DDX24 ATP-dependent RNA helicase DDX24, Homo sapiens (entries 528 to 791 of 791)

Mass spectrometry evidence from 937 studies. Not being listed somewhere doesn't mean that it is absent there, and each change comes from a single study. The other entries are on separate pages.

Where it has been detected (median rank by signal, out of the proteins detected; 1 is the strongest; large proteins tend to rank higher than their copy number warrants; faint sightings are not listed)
QBI-293 cells | no. 3600 of 7000 (1 study)
SaOS-2 cells | no. 3200 of 5400 (2 studies, 2400 to 4000)
placenta barrier model | no. 3700 of 7000 (1 study)
cultured adipocytes | no. 3400 of 6000 (1 study)
prefrontal cortex | no. 4100 of 8500 (1 study)
adrenal gland | no. 3500 of 6300 (3 studies, 2200 to 3700)
IMR-90 cells | no. 3900 of 7500 (1 study)
breast tumor | no. 3000 of 4600 (3 studies, 2200 to 4300)
CA1 region of hippocampus | no. 3300 of 5300 (1 study)
exocrine pancreas | no. 3800 of 6700 (1 study)
hippocampus | no. 3300 of 5300 (1 study)
Huh7 xenograft tumor (Homo sapiens with Mus musculus) | no. 3000 of 4400 (1 study)
OVSAHO cells | no. 3200 of 5000 (1 study)
iPSC-derived dopaminergic neurons | no. 4400 of 8800 (1 study)
KURAMOCHI cells | no. 3400 of 5100 (1 study)
medulloblastoma | no. 4100 of 7700 (2 studies, 3800 to 4500)
DKFZ-BT40 cells | no. 3600 of 5600 (1 study)
skull | no. 3400 of 5100 (1 study)
BT40 cells | no. 3200 of 4600 (1 study)
mobilized peripheral blood CD34+ cells | no. 4400 of 8300 (1 study)
vertebra | no. 3700 of 5700 (1 study)
bronchial epithelial cells (Homo sapiens with Severe acute respiratory syndrome-related coronavirus) | no. 3700 of 5400 (1 study)
kidney tubulointerstitium | no. 4100 of 6800 (1 study)
microglia | no. 4300 of 7200 (1 study)
aortic smooth muscle cells | no. 3700 of 5300 (1 study)
bronchial epithelial cells (Homo sapiens with Severe acute respiratory syndrome coronavirus 2) | no. 3700 of 5400 (1 study)
exocrine pancreas parenchyma | no. 3900 of 5900 (1 study)
blastocyst | no. 3900 of 5800 (1 study)
DKFZ-BT66 cells | no. 3900 of 5700 (1 study)
transplanted colon organoids | no. 4400 of 6700 (1 study)
colon goblet cells | no. 4500 of 6800 (1 study)

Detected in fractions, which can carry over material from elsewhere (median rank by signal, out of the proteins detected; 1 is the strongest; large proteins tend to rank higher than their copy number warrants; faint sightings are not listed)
HCT116 cells, nucleoli | no. 81 of 970 (1 study)
RPE1 cells, chromatin | no. 200 of 4600 (1 study)
H1299 cells, nuclear inclusions | no. 190 of 3300 (1 study)
ARH-77 cells, cell surface | no. 200 of 2500 (1 study)
HAP1 cells, nucleus | no. 190 of 2400 (1 study)
fibroblasts, nucleus | no. 380 of 6600 (1 study)
fibroblasts, nucleus (Homo sapiens with Murine respirovirus) | no. 390 of 6600 (1 study)
metastatic melanoma tissue, extracellular vesicles | no. 370 of 6000 (1 study)
Huh7 cells, nucleus | no. 330 of 4200 (1 study)
EBV B lymphoblastoid cells, cell surface | no. 300 of 2700 (1 study)
KBM-7 cells, chromatin | no. 360 of 3200 (1 study)
HEK293T cells, microsomes | no. 530 of 6400 (1 study)
REH cells, cell surface | no. 330 of 2300 (1 study)
RS4;11 cells, cell surface | no. 370 of 2600 (1 study)
HEK293 cells, polysome fractions 11-20 | no. 350 of 2300 (1 study)
SEM cells, cell surface | no. 380 of 2400 (1 study)
BV-173 cells, cell surface | no. 400 of 2500 (1 study)
HEK293 cells, chromatin | no. 540 of 4500 (1 study)
foreskin fibroblasts, nucleus | no. 570 of 4500 (1 study)
SU-DHL-5 cells, chromatin | no. 500 of 3400 (1 study)
BEL-1 cells, cell surface | no. 410 of 2300 (1 study)
HL-60 cells, nucleus | no. 310 of 1300 (1 study)
KOPN-8 cells, cell surface | no. 400 of 2100 (1 study)
HCT116 cells, nucleus | no. 490 of 3100 (4 studies, 180 to 780)
HEK293 cells, polysome fractions 9-10 | no. 480 of 2900 (1 study)
RPMI 8226 cells, cell surface | no. 560 of 3400 (1 study)
HEK293 cells, Sarkosyl-soluble fraction | no. 590 of 3300 (1 study)
TOM-1 cells, cell surface | no. 500 of 2300 (1 study)
RPE1 cells, DNA-protein cross-links | no. 490 of 2200 (1 study)
MDA-MB-231 cells, nucleus | no. 730 of 4600 (1 study)
AMO-1 cells, cell surface | no. 590 of 3000 (2 studies, 340 to 850)
Jurkat cells, nucleus | no. 490 of 1900 (1 study)
SUP-B15 cells, cell surface | no. 550 of 2300 (1 study)
U2OS cells, nucleus | no. 650 of 3100 (1 study)
rhabdomyosarcoma cells, membranes | no. 840 of 4500 (1 study)
L363 cells, cell surface | no. 740 of 3000 (1 study)
engineered vascular tissue, ECM-enriched extract (guanidine) | no. 1200 of 7800 (1 study)
naive pluripotent stem cells, chromatin | no. 1100 of 5600 (1 study)
U2OS cells, chromatin | no. 1000 of 4400 (2 studies, 790 to 1200)
BEAS-2B cells, nucleus | no. 1000 of 3600 (1 study)
HEK293F cells, nucleus | no. 1500 of 5100 (1 study)
fibroblasts, organelles | no. 1800 of 6700 (1 study)
IMR-90 cells, insoluble fraction | no. 2000 of 7300 (1 study)

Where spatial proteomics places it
nucleus | U2OS cells, NCI-H727 cells, Flp-In 293 cells, liver, SGBS adipocytes, SGBS preadipocytes, THP-1 cells, iNeurons, CFBE41o- cells

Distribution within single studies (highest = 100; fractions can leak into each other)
HCC1187 cells 100, BT-549 cells 97, HCC1937 cells 74, HCC70 cells 67, down to HCC1569 cells 52
HCC2157 cells 100, BT-549 cells 83, MDA-MB-231 cells 79, MDA-MB-453 cells 74, down to MDA-MB-468 cells 50
RKO cells 100, induced pluripotent stem cells 81, HT-29 cells 41
EBV B lymphoblastoid cells cell surface 100, REH cells cell surface 99, RS4;11 cells cell surface 88, SEM cells cell surface 79, down to SUP-B15 cells cell surface 40
PLB-985 cells 100, KG-1a cells 94, KG-1 cells 91, SD-1 cells 79, down to SKM-1 cells 29
G-361 cells 100, SK-MEL-3 cells 83, SH-4 cells 48, RPMI-7951 cells 36, down to SK-MEL-1 cells 25
KYSE-270 cells 100, SU.86.86 cells 84, TT cells 34, COR-L24 cells 29
induced pluripotent stem cells 100, HUVEC 36, iPSC-derived endothelial cells 29
Jurkat cells 100, SK-N-AS cells 61, CAL-33 cells 46, HEK293T cells 36
HCT116 cells 100, HEK293T cells 42, RPE1 cells 36, U2OS cells 34
SNU-182 cells 100, HLE cells 76, HuH-6 cells 72, PH5CH hepatocytes 68, down to SNU-387 cells 36
NCI-H2030 cells 100, SK-MEL-147 cells 63, BLM cells 61, SK-MEL-2 cells 57, down to K562 cells 23
MIA PaCa-2 cells 100, SW1990 cells 76, PANC-1 cells 30, AsPC-1 cells 26, down to HPAC cells 21
SNU-182 cells 100, HLE cells 76, Huh-6 cells 72, PH5CM-LTb1 cells 70, down to SNU-387 cells 36
NIH:OVCAR-3 cells 100, CaOV3 cells 95, ES-2 cells 88, SK-OV-3 cells 86, down to KURAMOCHI cells 36
fractions of HEK293T cells: microsomes 100, REEP5-positive ER membrane vesicles 43, whole 29
fractions of HEK293T cells: microsomes 100, SEC61b-positive ER membrane vesicles 41, whole 32

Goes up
CR-1-31-B (10 nM, 36 h) vs DMSO [human A375 melanoma cells]: 1.6x (n=4)
CR-1-31-B (10 nM, 36 h) vs DMSO [BRAF-inhibitor-resistant human A375R melanoma cells selected with PLX4032]: 1.5x (n=4)
adrenocortical tumour vs normal adrenal tissue [adrenal gland tissue from children]: 1.8x (n=32)
BT-549 triple-negative breast cancer cells vs non-tumorigenic MCF-10A cells [human BT-549 breast cancer cells vs human MCF-10A breast epithelial cells]: 1.9x (n=9)
alpha variant SARS-CoV-2 (7 days) vs not infected [human Calu-3 lung adenocarcinoma cells]: 1.4x (n=3)
colorectal cancer tumor vs adjacent normal tissue [colon tissue from colorectal cancer patients]: 3.9x (n=45)
doxycycline-induced anti-PRSS35 shRNA vs anti-PRSS35 shRNA without doxycycline (DMSO) [extracellular matrix purified from cultured human dermal fibroblasts with inducible shRNA, treated with sorbitol]: 2.1x (n=3)
120 days of differentiation vs undifferentiated stem cells [human neocortex-derived neuroepithelial stem cell cultures]: 2.1x (n=2)
heat shock vs control [crude chromatin fraction of human HEK293 cells]: 1.6x (n=3)
heat shock followed by recovery vs control [crude chromatin fraction of human HEK293 cells]: 1.8x (n=3)
MLN4924 (2 µM, 24 h) vs DMSO [human HEK293T cells]: 1.8x (n=3)
MG132 vs DMSO in complete medium [human HEK293T cells]: 2.2x (n=4)
MLN4924 vs DMSO in complete medium [human HEK293T cells]: 3.3x (n=4)
MG132 vs DMSO in cysteine-free medium [human HEK293T cells]: 1.8x (n=4)
MLN4924 vs DMSO in cysteine-free medium [human HEK293T cells]: 1.7x (n=4)
HCMV infection (48 h) vs mock, in wild-type cells [human HFF-1 foreskin fibroblasts]: 1.8x (n=4)
HCMV infection (72 h) vs mock, in wild-type cells [human HFF-1 foreskin fibroblasts]: 1.9x (n=4)
HCMV infection (48 h) vs mock, in ZAP knockout cells [human HFF-1 foreskin fibroblasts]: 1.8x (n=4)
HCMV infection (72 h) vs mock, in ZAP knockout cells [human HFF-1 foreskin fibroblasts]: 1.9x (n=4)
MG132 (from 2 h after infection) vs no MG132, in vaccinia virus infection at 12 h [human HFFF-TERT fibroblasts]: 1.4x (n=3)
50 µM mitragynine (24 h) vs DMSO vehicle [human HT-29 colorectal adenocarcinoma cells]: 2x (n=5)
poliovirus (3 h) vs mock [polysomes isolated from human Huh7 cells]: 2x (n=3)
poliovirus (4 h) vs mock [polysomes isolated from human Huh7 cells]: 1.9x (n=3)
iPSC 201B7 vs parental dermal fibroblasts [human induced pluripotent stem cells 201B7 vs human dermal fibroblasts HDF1388 in culture]: 2x (n=3)
erdafitinib-resistant vs parental [human JMSU1 bladder cancer cells]: 1.6x (n=3)
activation for 18 h vs unstimulated [human Jurkat T cells]: 1.5x (n=3)
CDS2 knockout vs control sgRNA [human K562 leukemia cells]: 1.6x (n=4)
hepatocellular carcinoma tumor vs adjacent non-tumor tissue [liver tissue from patients with hepatocellular carcinoma]: 3.9x (n=124)
hepatocellular carcinoma tumor vs adjacent non-tumorous liver [immune cell-depleted cell pellets (tumor, hepatocyte and stromal cells) from liver tissue of patients with hepatocellular carcinoma]: 2.1x (n=29)
doxycycline-induced expanded PABPN1 (Ala16) vs vehicle [cytosolic fraction of human MB135 myoblasts with inducible PABPN1 Ala16]: 1.6x (n=3)
FGF4 (24 h) vs control [human MCF-7 breast cancer cells]: 1.5x (n=3)
MDA-MB-231 triple-negative breast cancer cells vs non-tumorigenic MCF-10A cells [human MDA-MB-231 breast cancer cells vs human MCF-10A breast epithelial cells]: 1.8x (n=9)
CPYPP (10 µM, 24 h) vs untreated [human MDA-MB-435 cells]: 1.9x (n=2)
ALKAL2 with lorlatinib vs ALKAL2 alone, 24 h [human NB1 neuroblastoma cells]: 1.5x (n=2)
12 h after enzymatic dissociation vs undissociated monolayer [human induced pluripotent stem cell-derived retinal pigment epithelium monolayers]: 1.5x (n=3)
48 h after enzymatic dissociation vs undissociated monolayer [human induced pluripotent stem cell-derived retinal pigment epithelium monolayers]: 1.4x (n=3)
TBXT-inhibiting DARPin D4 vs control DARPin E3_5, both with non-targeting sgRNA [human UM-Chor1 chordoma cells expressing Cas9]: 1.7x (n=3)
TBXT-inhibiting DARPin D4 vs control DARPin E3_5, both with IGFBP3 knockout [human UM-Chor1 chordoma cells expressing Cas9]: 1.5x (n=3)
etoposide-resistant WERI-ETOR vs parental WERI-RB1 [human WERI-RB1 retinoblastoma cells]: 1.6x (n=5)

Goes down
22Rv1 prostate cancer cells vs benign RWPE-1 cells, both in MEM [human 22Rv1 prostate cancer cells vs human RWPE-1 benign prostate epithelial cells]: 2.9x (n=3)
vemurafenib (24 h) vs untreated [human A375 melanoma cells]: 1.6x (n=3)
osteogenic induction for 14 days vs growth medium (day 0), mock control cells [human ASC/TERT1 adipose-derived mesenchymal stem cells carrying an empty vector]: 1.6x (n=3)
24 h after induction vs uninduced, both DMSO vehicle [chromatin fraction of human BLaER1 cells]: 1.6x (n=3)
prototypic OROV BeAn infection vs mock [brain organoids derived from human induced pluripotent stem cells]: 3.3x (n=3)
novel reassortant OROV infection vs mock [brain organoids derived from human induced pluripotent stem cells]: 3.1x (n=3)
SARS-CoV-2 infection (24 h) vs mock [human Calu-3 cells]: 1.3x (n=3)
hESC-macrophage engraftment vs no macrophages, day 3 [engineered cardiac microtissues from human embryonic stem cell-derived cardiomyocytes and fibroblasts]: 1.6x (n=7)
day 43 vs day 0 of differentiation [human cerebral organoids derived from stem cells]: 1.3x (n=4)
day 70 vs day 0 of differentiation [human cerebral organoids derived from stem cells]: 1.3x (n=4)
day 120 vs day 0 of differentiation [human cerebral organoids derived from stem cells]: 1.3x (n=4)
cortical organoids (IDMA medium) vs undifferentiated iPSCs [10-week cortical organoids differentiated from human induced pluripotent stem cells vs human induced pluripotent stem cells (UCLiOO017-A-1 line)]: 6.8x (n=3)
cortical organoids (BrainPhys medium) vs undifferentiated iPSCs [10-week cortical organoids differentiated from human induced pluripotent stem cells vs human induced pluripotent stem cells (UCLiOO017-A-1 line)]: 11x (n=3)
embryoid bodies vs iPSCs [embryoid bodies differentiated from human hi12 iPSCs vs human hi12 induced pluripotent stem cells]: 1.7x (n=3)
embryoid body differentiation vs undifferentiated stem cells [embryoid bodies differentiated from human H9 embryonic stem cells vs human H9 embryonic stem cells]: 1.6x (n=3)
embryoid body differentiation vs undifferentiated stem cells [embryoid bodies differentiated from human HS980 embryonic stem cells vs human HS980 embryonic stem cells]: 1.7x (n=3)
Barrett's esophagus vs normal esophagus [esophageal biopsies from humans]: 3.5x (n=5)
doxycycline-induced EWSR1-FLI1 knockdown vs untreated [human EW-7 Ewing sarcoma cells with doxycycline-inducible EWSR1-FLI1 shRNA]: 1.6x (n=3)
gefitinib-resistant HCC827/GR vs parental HCC827 [human HCC827 lung adenocarcinoma cells]: 2.6x (n=3)
MRPS27 knockout vs wild type [human HEK293 cells]: 1.7x (n=4)
COX6B1 knockout vs wild type [human HEK293 cells]: 1.7x (n=3)
ATP5F1B knockout vs wild type [human HEK293 cells]: 1.6x (n=3)
cysteine-free medium vs complete medium (24 h) [human HEK293T cells]: 1.9x (n=4)
Inflachromene (5 days) vs untreated [proliferative early-passage human IMR90 lung fibroblasts]: 1.7x (n=3)
induced hepatocytes vs iPSCs, both control [induced hepatocytes differentiated from human iPSCs in culture vs human induced pluripotent stem cells]: 2x (n=5)
Ngn2-induced neurons (18 days) vs hiPSCs [human hiPSC-derived Ngn2-induced neurons vs human hiPSCs]: 1.7x (n=2)
day 1 vs day 0 of neuronal differentiation [H9 human embryonic stem cells differentiating into induced neurons by NGN2 induction]: 1.3x (n=2)
day 2 vs day 0 of neuronal differentiation [H9 human embryonic stem cells differentiating into induced neurons by NGN2 induction]: 1.7x (n=2)
day 4 vs day 0 of neuronal differentiation [H9 human embryonic stem cells differentiating into induced neurons by NGN2 induction]: 2.2x (n=2)
day 6 vs day 0 of neuronal differentiation [H9 human embryonic stem cells differentiating into induced neurons by NGN2 induction]: 2.4x (n=2); this study has 3 more such comparisons
day 7 of neuronal induction vs undifferentiated iPSCs [human iPSC-derived cells carrying doxycycline-inducible NGN2, cultured feeder-free]: 1.8x (n=3)
day 14 of neuronal induction vs undifferentiated iPSCs [human iPSC-derived cells carrying doxycycline-inducible NGN2, cultured feeder-free]: 1.6x (n=3)
iPSC-derived endothelial cells (day 21) vs undifferentiated iPSCs [human iPSC-derived endothelial cells vs human induced pluripotent stem cells]: 3.3x (n=3)
day 17 of differentiation vs day 0 [human induced pluripotent stem cells differentiated into keratinocytes in culture]: 2.9x (n=5)
day 10 of neuronal differentiation vs undifferentiated iPSCs [human KOLF2.1J iPSCs differentiated into neurons in culture]: 2x (n=5)
day 14 of neuronal differentiation vs undifferentiated iPSCs [human KOLF2.1J iPSCs differentiated into neurons in culture]: 2.6x (n=5)
day 21 of neuronal differentiation vs undifferentiated iPSCs [human KOLF2.1J iPSCs differentiated into neurons in culture]: 3x (n=5)
day 28 of neuronal differentiation vs undifferentiated iPSCs [human KOLF2.1J iPSCs differentiated into neurons in culture]: 3.7x (n=5)
day 13 of differentiation vs day 0 iPSCs [human Ff-I01 iPSCs differentiated into hepatocyte-like cells in 2D culture]: 1.4x (n=3)
chronic BRAF-inhibitor resistant vs parental, both DMSO-treated [human K029A melanoma cells]: 1.6x (n=3)
pitavastatin (24 h) vs DMSO, in LacZ-expressing cells [chronically BRAF-inhibitor adapted human K029A melanoma cells]: 1.4x (n=3)
MYLIP knockdown vs non-targeting control [lysosomes isolated by Lyso-IP from human K562 CRISPRi cells (total lysosomal extract)]: 1.6x (n=3)
ATP6V1E1 knockdown vs non-targeting control [lysosomes isolated by Lyso-IP from human K562 CRISPRi cells (total lysosomal extract)]: 2.9x (n=3)
day 15 of differentiation vs day 0, wild type [human LUHMES cells differentiated towards neurons in culture]: 3x (n=3)
STARD7 shRNA knockdown vs control shRNA [human MCF7 breast cancer cells]: 1.7x (n=3)
cisplatin-resistant vs cisplatin-sensitive [human MDA-MB-231 triple-negative breast cancer cells]: 1.6x (n=3)
cisplatin-resistant vs cisplatin-sensitive [human MDA-MB-231 triple-negative breast cancer cells]: 1.5x (n=3)
palbociclib (7 days) vs DMSO, in serum-containing medium [human MDA-MB-231 breast cancer cells]: 1.7x (n=2)
palbociclib (7 days) vs DMSO, serum-free medium for the last 24 h [human MDA-MB-231 breast cancer cells]: 1.3x (n=3)
actinomycin D (18 h) vs untreated [human MDA-MB-231 breast cancer cells]: 4.7x (n=5)
BMH-21 (18 h) vs untreated [human MDA-MB-231 breast cancer cells]: 3x (n=5)
radioresistant vs parental (radiosensitive) [human MDA-MB-231 triple-negative breast cancer cells]: 1.9x (n=3)
IGF1 supplementation vs none, day 7 of differentiation [primary human myotubes differentiated in culture from skeletal muscle myoblasts in serum-free medium]: 2.3x (n=4)
IGF1 supplementation vs none, day 9 of differentiation [primary human myotubes differentiated in culture from skeletal muscle myoblasts in serum-free medium]: 1.9x (n=4)
IGF1 supplementation vs none, day 10 of differentiation [primary human myotubes differentiated in culture from skeletal muscle myoblasts in serum-free medium]: 1.9x (n=4)
day 10 vs day 1 of differentiation, with IGF1 [primary human myotubes differentiated in culture from skeletal muscle myoblasts in serum-free medium]: 2.3x (n=4)
EZH2 inhibitor vs DMSO [human OCI-Ly18 diffuse large B cell lymphoma cells]: 1.7x (n=4)
wheldone (1 µM, 24 h) vs DMSO [human OV231 ovarian cancer cells]: 1.6x (n=3)
RMC-7977 (168 h) vs DMSO [human PANC-1 pancreatic cancer cells]: 1.6x (n=3)
5 uM brequinar (24 h) vs DMSO [human PaTu-8902 pancreatic cancer cells]: 2.1x (n=3)
500 nM brequinar (7 days) vs DMSO [human PaTu-8902 pancreatic cancer cells]: 2.1x (n=3)
5 uM brequinar (7 days) vs DMSO [human PaTu-8902 pancreatic cancer cells]: 2.5x (n=3)
5 uM brequinar (24 h) vs DMSO [human PaTu-8988T pancreatic cancer cells]: 1.6x (n=3)
long-term zinc treatment vs untreated [human PC-3 prostate cancer cells]: 1.7x (n=3)
PC3 prostate cancer cells vs benign RWPE-1 cells, both in MEM [human PC3 prostate cancer cells vs human RWPE-1 benign prostate epithelial cells]: 2x (n=3)
day 3 vs day 0 of neuronal induction, 2D culture [human ReNcell neural stem cells differentiated into neurons]: 1.8x (n=2)
day 8 vs day 0 of neuronal induction, 2D culture [human ReNcell neural stem cells differentiated into neurons]: 2.2x (n=2)
day 18 vs day 0 of neuronal induction, 2D culture [human ReNcell neural stem cells differentiated into neurons]: 2x (n=2)
day 3 vs day 0 of neuronal induction, 3D culture [human ReNcell neural stem cells differentiated into neurons]: 1.4x (n=2); this study has 2 more such comparisons
6 h recovery vs no recovery after 1.75 mM formaldehyde, wild type [DNA-cross-linked proteins purified (PxP) from human RPE1 cells]: 4.2x (n=3)
retinoic acid (7 days) vs vehicle [human SH-SY5Y neuroblastoma cells]: 2x (n=3)
differentiated vs undifferentiated, wild type [human SH-SY5Y neuroblastoma cells]: 1.7x (n=3)
FT671 vs DMSO, undifferentiated [human SH-SY5Y neuroblastoma cells]: 3.3x (n=3)
8 days vs 0 min of differentiation [human pluripotent stem cells differentiating into cerebral organoids]: 1.4x (n=4)
DOT1L inhibitor plus EZH2 inhibitor vs DMSO [human SU-DHL-6 diffuse large B cell lymphoma cells]: 1.5x (n=4)
oxaliplatin vs untreated, both with OGT knockdown [human SW620 colorectal cancer cells]: quantified only in siOGT (n=3)
SW620 vs SW480 cells [human SW620 colorectal adenocarcinoma cells vs human SW480 colorectal adenocarcinoma cells]: 1.4x (n=3)
PMA-differentiated M0 macrophages vs undifferentiated THP-1 monocytes [PMA-differentiated human THP-1 macrophages vs human THP-1 cells]: 2.2x (n=3)
DON vs untreated [human U1 promonocytic cells latently infected with HIV-1]: 1.5x (n=3)
DON plus prostratin vs untreated [human U1 promonocytic cells latently infected with HIV-1]: 1.5x (n=3)
DON vs untreated [human U937 promonocytic cells]: 1.4x (n=3)
DON plus prostratin vs untreated [human U937 promonocytic cells]: 1.4x (n=3)

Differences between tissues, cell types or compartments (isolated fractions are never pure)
MAIT cells vs non-MAIT CD3+ T cells [FACS-sorted T cell populations from peripheral blood of healthy adult volunteers]: 1.9x lower (n=3)
MAIT cells vs non-MAIT CD8+ T cells [FACS-sorted T cell populations from peripheral blood of healthy adult volunteers]: 2.3x lower (n=3)
nucleus vs cytosol, resting cells [Homo sapiens CD4+ T cells]: 3.9x higher (n=3)
CD8+ T cells vs B cells [Homo sapiens]: 2.5x higher (n=4)
nucleus vs cytoplasm in mock-infected cells [Homo sapiens cultured cells]: 86x higher (n=4)
fibroblasts vs iPSCs [Homo sapiens]: 1.5x lower (n=3)
foreskin fibroblasts vs HS980 embryonic stem cells [Homo sapiens]: 1.5x lower (n=3)
nuclear vs cytoplasmic fraction, mock-infected [Homo sapiens foreskin fibroblasts]: quantified only in Nucleus mock (n=3)
HCT116 vs HCT15 cells, both with BSA vehicle [Homo sapiens]: 1.5x higher (n=6)
nuclear fraction vs cytoplasmic fraction [Homo sapiens HEK293F cells]: 9.5x higher (n=4)
microsomes vs cell lysate [human HEK293T cells expressing cleavable epitope-tagged REEP5]: 2.8x higher (n=3)
microsomes vs cell lysate [human HEK293T cells expressing cleavable epitope-tagged SEC61b]: 3x higher (n=3)
hepatic stellate cells vs hepatocytes [Homo sapiens]: 4.1x higher (n=3)
HT-29 cells vs iPSCs [Homo sapiens]: 2x lower (n=3)
HUVECs vs iPSCs [Homo sapiens]: 2.7x lower (n=3)
KURAMOCHI vs NIHOVCAR3 cells [Homo sapiens]: 2.6x lower (n=6)
KURAMOCHI vs CAOV3 cells [Homo sapiens]: 2.5x lower (n=6)
CD44-negative GLAST-negative oligodendrocyte-like cells vs CD44-positive GLAST-positive astrocyte-like cells [sorted cells of the IDH1-mutant astrocytoma-derived line LGG275 after growth factor withdrawal]: 1.5x higher (n=3)
liver sinusoidal endothelial cells vs hepatocytes [Homo sapiens]: 4.5x higher (n=3)
monocytes vs CD8+ T cells [Homo sapiens]: quantified only in CD8 T cells (n=4)
nucleus vs cytosol [human neural stem cells]: 1.7x higher (n=4)
SCC-25 cells vs HSC-6 cells [Homo sapiens]: 1.6x higher (n=3)
skull vs vertebra [Homo sapiens]: 1.5x higher (n=15)

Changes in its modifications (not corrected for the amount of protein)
K17 acetylation (Q9GZR7): MS-275 (3 µM, 6 h) vs untreated [human HAP1 cells]: 1.3x lower (n=3)
K172 acetylation (Q9GZR7): HDAC3 knockout with catalytically inactive HDAC3 vs wild type [human HAP1 cells]: 1.4x higher (n=3)
K21 acetylation (Q9GZR7): HDAC3 knockout with catalytically inactive HDAC3 vs wild type [human HAP1 cells]: 1.7x higher (n=3)
K601 acetylation (Q9GZR7): HDAC3 knockout with catalytically inactive HDAC3 vs wild type [human HAP1 cells]: 1.4x higher (n=3)
K815 acetylation (Q9GZR7): HDAC3 knockout with catalytically inactive HDAC3 vs wild type [human HAP1 cells]: 1.4x higher (n=3)
K835 acetylation (Q9GZR7): HDAC3 knockout with catalytically inactive HDAC3 vs wild type [human HAP1 cells]: 1.6x higher (n=3)
S113 phosphorylation (Q9GZR7): 30 min anti-IgM stimulation vs unstimulated, both with DMSO solvent [human BL-2 Burkitt lymphoma cells]: 1.5x lower (n=2)
S287 phosphorylation (Q9GZR7): okadaic acid vs untreated [human retinal pigment epithelial cells]: 1.7x lower (n=3)
S287 phosphorylation (Q9GZR7): 4 days vs 0 min of differentiation [human pluripotent stem cells differentiating into cerebral organoids]: 1.7x lower (n=4)
S287 phosphorylation (Q9GZR7): 8 days vs 0 min of differentiation [human pluripotent stem cells differentiating into cerebral organoids]: 2x lower (n=4)
S295 phosphorylation (Q9GZR7): activation for 18 h vs unstimulated [human Jurkat T cells]: 2.7x higher (n=3)
S295 phosphorylation (Q9GZR7): cisplatin for 24 h vs untreated, V5 control cells [human OVCAR5 ovarian cancer cells]: 2.6x lower (n=4)
S295 phosphorylation (Q9GZR7): cisplatin for 24 h vs untreated, V5-CT45 cells [human OVCAR5 ovarian cancer cells]: 1.8x lower (n=4)
S295 phosphorylation (Q9GZR7): SCF (8 min) vs untreated [human skin-derived mast cells cultured from skin]: 2.9x lower (n=3)
S295 phosphorylation (Q9GZR7): SCF (30 min) vs untreated [human skin-derived mast cells cultured from skin]: 2.5x lower (n=3)
S295 phosphorylation (Q9GZR7): SCF (8 min) vs untreated [human skin-derived mast cells cultured from foreskin tissue]: 2.9x lower (n=3)
S295 phosphorylation (Q9GZR7): SCF (30 min) vs untreated [human skin-derived mast cells cultured from foreskin tissue]: 2.5x lower (n=3)
S82 phosphorylation (Q9GZR7): carboplatin vs untreated, control siRNA [human 59M ovarian cancer cells]: 2.4x lower (n=4)
S82 phosphorylation (Q9GZR7): SARS-CoV-2 infection (24 h) vs mock [human A549-ACE2 cells]: 1.5x higher (n=3)
S82 phosphorylation (Q9GZR7): osimertinib-resistant AZR3 vs sensitive parental, both treated with 50 nM osimertinib for 1 h [human H1975 lung adenocarcinoma cells]: 2x lower (n=3)
S82 phosphorylation (Q9GZR7): osimertinib-resistant AZR4 vs sensitive parental, both treated with 50 nM osimertinib for 1 h [human H1975 lung adenocarcinoma cells]: 1.8x lower (n=3)
S82 phosphorylation (Q9GZR7): cisplatin for 24 h vs untreated, V5 control cells [human OVCAR5 ovarian cancer cells]: 2.9x higher (n=4)
S82 phosphorylation (Q9GZR7): okadaic acid vs untreated [human retinal pigment epithelial cells]: 1.4x lower (n=3)
S82 phosphorylation (Q9GZR7): DYRK1A(WT)-SFB overexpression vs parental [human RPE-1 retinal pigment epithelial cells]: 1.6x higher (n=4)
S82 phosphorylation (Q9GZR7): kinase-dead DYRK1A(K188R)-SFB vs wild-type DYRK1A-SFB overexpression [human RPE-1 retinal pigment epithelial cells]: 2.4x lower (n=4)
S82 phosphorylation (Q9GZR7): 4 days vs 0 min of differentiation [human pluripotent stem cells differentiating into cerebral organoids]: 1.4x lower (n=4)
S82 phosphorylation (Q9GZR7): 8 days vs 0 min of differentiation [human pluripotent stem cells differentiating into cerebral organoids]: 1.6x lower (n=4)
T302 phosphorylation (Q9GZR7): activation for 18 h vs unstimulated [human Jurkat T cells]: 2.4x higher (n=3)